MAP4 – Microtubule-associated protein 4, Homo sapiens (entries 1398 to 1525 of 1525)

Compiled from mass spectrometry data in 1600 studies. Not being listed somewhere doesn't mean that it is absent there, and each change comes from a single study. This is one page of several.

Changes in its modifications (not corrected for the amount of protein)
* S876 phosphorylation (P27816): vvDD-IL2 vaccinia virus infection vs mock, in human PANC-1 pancreatic carcinoma cells: 1.3× higher (n=4)
* S896 phosphorylation (P27816): 30 min anti-IgM stimulation vs unstimulated, both with DMSO solvent, in human BL-2 Burkitt lymphoma cells: 1.8× higher (n=2)
* S928 phosphorylation (P27816): hypoxia and glucose deprivation vs normoxia and glucose-replete, in human 5637 bladder cancer cells: 5× higher (n=3)
* S928 phosphorylation (P27816): CT45 siRNA vs control siRNA, carboplatin, in human 59M ovarian cancer cells: 2× lower (n=4)
* S928 phosphorylation (P27816): 30 min anti-IgM stimulation vs unstimulated, both with DMSO solvent, in human BL-2 Burkitt lymphoma cells: 1.4× lower (n=2)
* S928 phosphorylation (P27816): CRP-XL (10 µg/ml, 5 min) vs resting, in washed blood platelets from healthy adult volunteers: 2.1× higher (n=5)
* S928 phosphorylation (P27816): 10% serum (10 min) vs untreated, in human DLD-1 cells: 1.6× lower (n=4)
* S928 phosphorylation (P27816): Salmonella infection (30 min) vs uninfected, in human HCT116 cells: 1.6× lower (n=3)
* S928 phosphorylation (P27816): Salmonella infection for 2 h vs 30 min, in human HCT116 cells: 1.6× higher (n=3)
* S928 phosphorylation (P27816): advanced heart failure vs non-failing control, in left ventricle myocardium of adult humans: 2.5× higher (n=8)
* S928 phosphorylation (P27816): monkeypox virus infection (24 h) vs mock, in human foreskin fibroblast HFF-1 cells: 2× lower (n=5)
* S928 phosphorylation (P27816): activation for 18 h vs unstimulated, in human Jurkat T cells: 2.7× lower (n=3)
* S928 phosphorylation (P27816): PIM3 overexpression vs control, in human liver cancer cells: 2.2× higher (n=3)
* S928 phosphorylation (P27816): MRTX1257 (24 h) vs DMSO, in human MIA PaCa-2 pancreatic cancer cells: 1.6× higher (n=4)
* S928 phosphorylation (P27816): cisplatin for 24 h vs untreated, V5 control cells, in human OVCAR5 ovarian cancer cells: 2.4× lower (n=4)
* S928 phosphorylation (P27816): cisplatin for 24 h vs untreated, V5-CT45 cells, in human OVCAR5 ovarian cancer cells: 2.8× lower (n=4)
* S928 phosphorylation (P27816): vvDD-IL2 vaccinia virus infection vs mock, in human PANC-1 pancreatic carcinoma cells: 1.4× lower (n=4)
* S928 phosphorylation (P27816): DYRK1B-SFB overexpression (doxycycline, 36 h) vs DYRK1B control line, in human RPE1 epithelial cells: 1.9× higher (n=2)
* S928 phosphorylation (P27816): DYRK1A(WT)-SFB overexpression vs parental, in human RPE-1 retinal pigment epithelial cells: 1.7× higher (n=4)
* S928 phosphorylation (P27816): kinase-dead DYRK1A(K188R)-SFB vs wild-type DYRK1A-SFB overexpression, in human RPE-1 retinal pigment epithelial cells: 1.5× lower (n=4)
* S928 phosphorylation (P27816): 2 µM rosiglitazone vs solvent control, in differentiated human SGBS adipocytes at day 12: quantified only in rosiglitazone (n=4)
* S928 phosphorylation (P27816): differentiated adipocytes (solvent) vs preadipocytes, in differentiated human SGBS adipocytes at day 12 vs human SGBS preadipocytes: quantified only in preadipocytes (n=4)
* S928 phosphorylation (P27816): 8 days vs 0 min of differentiation, in human pluripotent stem cells differentiating into cerebral organoids: 1.3× higher (n=4)
* S928 phosphorylation (P27816): hypoxia and glucose deprivation vs normoxia and glucose-replete, in human T24 bladder cancer cells: 8.4× higher (n=3)
* S928 phosphorylation (P27816): 10 µM L41 (72 h) vs untreated, in human U251 glioblastoma cells: 1.6× higher (n=4)
* S937 phosphorylation (P27816): DYRK1A(WT)-SFB overexpression vs parental, in human RPE-1 retinal pigment epithelial cells: 1.4× higher (n=4)
* S937 phosphorylation (P27816): kinase-dead DYRK1A(K188R)-SFB vs wild-type DYRK1A-SFB overexpression, in human RPE-1 retinal pigment epithelial cells: 1.6× lower (n=4)
* S94 phosphorylation (P27816): cisplatin for 24 h vs untreated, V5 control cells, in human OVCAR5 ovarian cancer cells: 1.5× higher (n=4)
* S94 phosphorylation (P27816): cisplatin for 24 h vs untreated, V5-CT45 cells, in human OVCAR5 ovarian cancer cells: 1.8× higher (n=4)
* S941 phosphorylation (P27816): CT45 siRNA vs control siRNA, carboplatin, in human 59M ovarian cancer cells: 1.9× lower (n=4)
* S941 phosphorylation (P27816): 30 min anti-IgM stimulation vs unstimulated, both with DMSO solvent, in human BL-2 Burkitt lymphoma cells: 1.4× lower (n=2)
* S941 phosphorylation (P27816): CRP-XL (10 µg/ml, 5 min) vs resting, in washed blood platelets from healthy adult volunteers: 1.5× lower (n=5)
* S941 phosphorylation (P27816): 10% serum (10 min) vs untreated, in human HaCaT cells: 1.8× lower (n=4)
* S941 phosphorylation (P27816): Salmonella infection (30 min) vs uninfected, in human HCT116 cells: 1.8× lower (n=3)
* S941 phosphorylation (P27816): Salmonella infection for 2 h vs 30 min, in human HCT116 cells: 1.6× higher (n=3)
* S941 phosphorylation (P27816): monkeypox virus infection (24 h) vs mock, in human foreskin fibroblast HFF-1 cells: 3.1× lower (n=5)
* S941 phosphorylation (P27816): cardiac progenitor cell EVs (30 min) vs PBS, in human HMEC-1 microvascular endothelial cells: 1.6× lower (n=3)
* S941 phosphorylation (P27816): activation for 15 min vs unstimulated, in human Jurkat T cells: 1.7× lower (n=3)
* S941 phosphorylation (P27816): PIM3 overexpression vs control, in human liver cancer cells: 1.8× higher (n=3)
* S941 phosphorylation (P27816): FGF4 (1 h) vs untreated, in human MCF-7 breast cancer cells: 1.7× lower (n=3)
* S941 phosphorylation (P27816): brigatinib (2.5 µM, 1 h) vs untreated, in human OVCAR-8 ovarian cancer cells: 1.8× lower (n=3)
* S941 phosphorylation (P27816): vvDD-IL2 vaccinia virus infection vs mock, in human PANC-1 pancreatic carcinoma cells: 2× lower (n=4)
* S941 phosphorylation (P27816): okadaic acid vs untreated, in human retinal pigment epithelial cells: 2.1× higher (n=3)
* S941 phosphorylation (P27816): 2 µM rosiglitazone vs solvent control, in differentiated human SGBS adipocytes at day 12: 5.3× lower (n=4)
* S941 phosphorylation (P27816): differentiated adipocytes (solvent) vs preadipocytes, in differentiated human SGBS adipocytes at day 12 vs human SGBS preadipocytes: 6.5× higher (n=4)
* S941 phosphorylation (P27816): hypoxia and glucose deprivation vs normoxia and glucose-replete, in human T24 bladder cancer cells: 1.8× lower (n=3)
* S99 phosphorylation (P27816): 10% serum (10 min) vs untreated, in human BT-474 cells: 15× higher (n=4)
* S99 phosphorylation (P27816): 10% serum (10 min) vs untreated, in human ML-1 cells: 26× higher (n=4)
* S99 phosphorylation (P27816): M2a (M-CSF, then IL-4 and IL-13) vs M1 (GM-CSF, then LPS and IFN-γ), in primary human monocyte-derived macrophages differentiated in vitro from blood CD14+ monocytes: 4.7× lower (n=4)
* S99 phosphorylation (P27816): 2 µM rosiglitazone vs solvent control, in differentiated human SGBS adipocytes at day 12: 2.4× lower (n=4)
* S99 phosphorylation (P27816): differentiated adipocytes (solvent) vs preadipocytes, in differentiated human SGBS adipocytes at day 12 vs human SGBS preadipocytes: 2× higher (n=4)
* S99 phosphorylation (P27816): additional 10% serum (10 min) vs untreated, in human SU-DHL-4 cells: 140× higher (n=4)
* T1150 phosphorylation (P27816): DYRK1A(WT)-SFB overexpression vs parental, in human RPE-1 retinal pigment epithelial cells: 1.4× lower (n=4)
* T1150 phosphorylation (P27816): kinase-dead DYRK1A(K188R)-SFB vs wild-type DYRK1A-SFB overexpression, in human RPE-1 retinal pigment epithelial cells: 1.6× higher (n=4)
* T28 phosphorylation (P27816): GLP-1 (100 nM) vs buffer with 10 mM glucose, in human pancreatic islets from an organ donor: 8.3× lower (n=4)
* T282 phosphorylation (P27816): okadaic acid vs untreated, in human retinal pigment epithelial cells: 2.2× higher (n=3)
* T287 phosphorylation (P27816): USP7 inhibitor (4 h) vs untreated, in human retinal pigment epithelial cells: 1.4× lower (n=2)
* T287 phosphorylation (P27816): okadaic acid vs untreated, in human retinal pigment epithelial cells: 5.3× higher (n=3)
* T354 phosphorylation (P27816): 2 µM rosiglitazone vs solvent control, in differentiated human SGBS adipocytes at day 12: 3.9× lower (n=4)
* T354 phosphorylation (P27816): differentiated adipocytes (solvent) vs preadipocytes, in differentiated human SGBS adipocytes at day 12 vs human SGBS preadipocytes: 2.7× higher (n=4)
* T484 phosphorylation (P27816): GLP-1 (100 nM) vs buffer with 10 mM glucose, in human pancreatic islets from an organ donor: 5.4× lower (n=4)
* T512 phosphorylation (P27816): vvDD-IL2 vaccinia virus infection vs mock, in human PANC-1 pancreatic carcinoma cells: 1.4× lower (n=4)
* T512 phosphorylation (P27816): 2 µM rosiglitazone vs solvent control, in differentiated human SGBS adipocytes at day 12: 2.1× lower (n=4)
* T512 phosphorylation (P27816): differentiated adipocytes (solvent) vs preadipocytes, in differentiated human SGBS adipocytes at day 12 vs human SGBS preadipocytes: 2.3× higher (n=4)
* T521 phosphorylation (P27816): MRTX1257 (24 h) vs DMSO, in human NCI-H358 lung cancer cells: 1.3× higher (n=4)
* T521 phosphorylation (P27816): advanced heart failure vs non-failing control, in left ventricle myocardium of adult humans: 1.5× higher (n=8)
* T521 phosphorylation (P27816): activation for 6 h vs unstimulated, in human Jurkat T cells: 2.1× lower (n=3)
* T521 phosphorylation (P27816): cisplatin for 24 h vs untreated, V5 control cells, in human OVCAR5 ovarian cancer cells: 2.2× lower (n=4)
* T521 phosphorylation (P27816): cisplatin for 24 h vs untreated, V5-CT45 cells, in human OVCAR5 ovarian cancer cells: 2.4× lower (n=4)
* T521 phosphorylation (P27816): brigatinib (2.5 µM, 24 h) vs untreated, in human OVCAR-8 ovarian cancer cells: 1.3× higher (n=3)
* T521 phosphorylation (P27816): USP7 inhibitor (4 h) vs untreated, in human retinal pigment epithelial cells: 1.4× higher (n=2)
* T521 phosphorylation (P27816): 2 µM rosiglitazone vs solvent control, in differentiated human SGBS adipocytes at day 12: 2.3× higher (n=4)
* T521 phosphorylation (P27816): 8 days vs 0 min of differentiation, in human pluripotent stem cells differentiating into cerebral organoids: 1.4× higher (n=4)
* T521 phosphorylation (P27816): MRTX1257 (72 h) vs DMSO, in human SW837 colorectal cancer cells: 1.3× higher (n=4)
* T526 phosphorylation (P27816): okadaic acid vs untreated, in human retinal pigment epithelial cells: 1.3× lower (n=3)
* T526 phosphorylation (P27816): 2 µM rosiglitazone vs solvent control, in differentiated human SGBS adipocytes at day 12: 2.1× lower (n=4)
* T526 phosphorylation (P27816): differentiated adipocytes (solvent) vs preadipocytes, in differentiated human SGBS adipocytes at day 12 vs human SGBS preadipocytes: 3.7× higher (n=4)
* T571 phosphorylation (P27816): hypoxia and glucose deprivation vs normoxia and glucose-replete, in human 5637 bladder cancer cells: 4.8× lower (n=3)
* T571 phosphorylation (P27816): 30 min anti-IgM stimulation vs unstimulated, both with DMSO solvent, in human BL-2 Burkitt lymphoma cells: 1.7× lower (n=2)
* T571 phosphorylation (P27816): orthochromatic stage vs polychromatophilic stage, in FACS-sorted erythroid cells from in vitro differentiation of human CD34+ hematopoietic stem and progenitor cells: 3.9× lower (n=4)
* T571 phosphorylation (P27816): Salmonella infection (30 min) vs uninfected, in human HCT116 cells: 1.9× lower (n=3)
* T571 phosphorylation (P27816): Salmonella infection (2 h) vs uninfected, in human HCT116 cells: 2.1× lower (n=3)
* T571 phosphorylation (P27816): monkeypox virus infection (24 h) vs mock, in human foreskin fibroblast HFF-1 cells: 1.6× lower (n=5)
* T571 phosphorylation (P27816): MRTX1257 (24 h) vs DMSO, in human MIA PaCa-2 pancreatic cancer cells: 1.7× lower (n=4)
* T571 phosphorylation (P27816): cisplatin for 24 h vs untreated, V5 control cells, in human OVCAR5 ovarian cancer cells: 2.1× lower (n=4)
* T571 phosphorylation (P27816): cisplatin for 24 h vs untreated, V5-CT45 cells, in human OVCAR5 ovarian cancer cells: 2.5× lower (n=4)
* T571 phosphorylation (P27816): vvDD-IL2 vaccinia virus infection vs mock, in human PANC-1 pancreatic carcinoma cells: 1.9× lower (n=4)
* T571 phosphorylation (P27816): DYRK1A(WT)-SFB overexpression vs parental, in human RPE-1 retinal pigment epithelial cells: 1.8× lower (n=4)
* T571 phosphorylation (P27816): kinase-dead DYRK1A(K188R)-SFB vs wild-type DYRK1A-SFB overexpression, in human RPE-1 retinal pigment epithelial cells: 3.9× higher (n=4)
* T571 phosphorylation (P27816): 4 days vs 0 min of differentiation, in human pluripotent stem cells differentiating into cerebral organoids: 1.7× lower (n=4)
* T571 phosphorylation (P27816): 8 days vs 0 min of differentiation, in human pluripotent stem cells differentiating into cerebral organoids: 1.6× lower (n=4)
* T571 phosphorylation (P27816): LB-100 (4 µM, 12 h) vs untreated, in human SW-480 colorectal adenocarcinoma cells: 2.7× higher (n=4)
* T571 phosphorylation (P27816): MRTX1257 (24 h) vs DMSO, in human SW837 colorectal cancer cells: 1.3× lower (n=4)
* T571 phosphorylation (P27816): 10 µM ALGERNON (72 h) vs untreated, in human U251 glioblastoma cells: 1.9× higher (n=4)
* T571 phosphorylation (P27816): thapsigargin (1 h) vs DMSO control, in human U2OS cells: 1.8× lower (n=4)
* T571 phosphorylation (P27816): ETC-159 (56 h) vs vehicle, in orthotopic xenograft tumours of human HPAF-II pancreatic cancer cells in NSG mice: 5.6× lower (n=5)
* T582 phosphorylation (P27816): cisplatin for 24 h vs untreated, V5 control cells, in human OVCAR5 ovarian cancer cells: 1.8× lower (n=4)
* T582 phosphorylation (P27816): 10 µM L41 (72 h) vs untreated, in human U251 glioblastoma cells: 3.3× higher (n=4)
* T585 phosphorylation (P27816): HBSS starvation (1 h) vs fed DMEM, in human A549 cells: 1.7× lower (n=6)
* T585 phosphorylation (P27816): 30 min anti-IgM stimulation vs unstimulated, both with DMSO solvent, in human BL-2 Burkitt lymphoma cells: 2.5× lower (n=2)
* T585 phosphorylation (P27816): Salmonella infection (30 min) vs uninfected, in human HCT116 cells: 2.9× lower (n=3)
* T585 phosphorylation (P27816): Salmonella infection (2 h) vs uninfected, in human HCT116 cells: 4.7× lower (n=3)
* T585 phosphorylation (P27816): Salmonella infection for 2 h vs 30 min, in human HCT116 cells: 1.6× lower (n=3)
* T585 phosphorylation (P27816): MRTX1257 (24 h) vs DMSO, in human MIA PaCa-2 pancreatic cancer cells: 1.6× lower (n=4)
* T585 phosphorylation (P27816): cisplatin for 24 h vs untreated, V5 control cells, in human OVCAR5 ovarian cancer cells: 1.9× lower (n=4)
* T585 phosphorylation (P27816): vvDD-IL2 vaccinia virus infection vs mock, in human PANC-1 pancreatic carcinoma cells: 1.6× lower (n=4)
* T585 phosphorylation (P27816): 4 days vs 0 min of differentiation, in human pluripotent stem cells differentiating into cerebral organoids: 1.6× lower (n=4)
* T585 phosphorylation (P27816): 8 days vs 0 min of differentiation, in human pluripotent stem cells differentiating into cerebral organoids: 1.6× lower (n=4)
* T585 phosphorylation (P27816): MRTX1257 (72 h) vs DMSO, in human SW837 colorectal cancer cells: 1.5× lower (n=4)
* T585 phosphorylation (P27816): 10 µM ALGERNON (72 h) vs untreated, in human U251 glioblastoma cells: 2× higher (n=4)
* T620 phosphorylation (P27816): MRTX1257 (72 h) vs DMSO, in human SW837 colorectal cancer cells: 1.4× lower (n=4)
* T687 phosphorylation (P27816): hypoxia and glucose deprivation vs normoxia and glucose-replete, in human 5637 bladder cancer cells: 2.7× lower (n=3)
* T82 phosphorylation (P27816): 10% serum (10 min) vs untreated, in human DLD-1 cells: 6.8× lower (n=4)
* T864 phosphorylation (P27816): kinase-dead DYRK1A(K188R)-SFB vs wild-type DYRK1A-SFB overexpression, in human RPE-1 retinal pigment epithelial cells: 1.9× higher (n=4)
* T917 phosphorylation (P27816): 30 min anti-IgM stimulation vs unstimulated, both with DMSO solvent, in human BL-2 Burkitt lymphoma cells: 2× lower (n=2)
* T917 phosphorylation (P27816): differentiated adipocytes (solvent) vs preadipocytes, in differentiated human SGBS adipocytes at day 12 vs human SGBS preadipocytes: quantified only in solvent (n=4)
* T925 phosphorylation (P27816): 10% serum (10 min) vs untreated, in human BT-474 cells: 21× lower (n=4)
* T927 phosphorylation (P27816): 14H SGK inhibitor vs DMSO, both with IGF1, in human HEK293 cells: 1.4× higher (n=3)
* T927 phosphorylation (P27816): 8 days vs 0 min of differentiation, in human pluripotent stem cells differentiating into cerebral organoids: 1.5× higher (n=4)
* T942 phosphorylation (P27816): 14H SGK inhibitor vs DMSO, both with IGF1, in human HEK293 cells: 1.6× higher (n=3)
* T942 phosphorylation (P27816): brigatinib (2.5 µM, 1 h) vs untreated, in human OVCAR-8 ovarian cancer cells: 1.8× lower (n=3)
* T942 phosphorylation (P27816): vvDD-IL2 vaccinia virus infection vs mock, in human PANC-1 pancreatic carcinoma cells: 2× lower (n=4)
* T942 phosphorylation (P27816): okadaic acid vs untreated, in human retinal pigment epithelial cells: 2.1× higher (n=3)
* T942 phosphorylation (P27816): 2 µM rosiglitazone vs solvent control, in differentiated human SGBS adipocytes at day 12: 4.8× lower (n=4)
* T942 phosphorylation (P27816): differentiated adipocytes (solvent) vs preadipocytes, in differentiated human SGBS adipocytes at day 12 vs human SGBS preadipocytes: 6× higher (n=4)
* T942 phosphorylation (P27816): 8 days vs 0 min of differentiation, in human pluripotent stem cells differentiating into cerebral organoids: 1.3× higher (n=4)
* T97 phosphorylation (P27816): 4 days vs 0 min of differentiation, in human pluripotent stem cells differentiating into cerebral organoids: 1.7× higher (n=4)
* Y47 phosphorylation (P27816): 30 min anti-IgM stimulation vs unstimulated, both with DMSO solvent, in human BL-2 Burkitt lymphoma cells: 1.7× higher (n=2)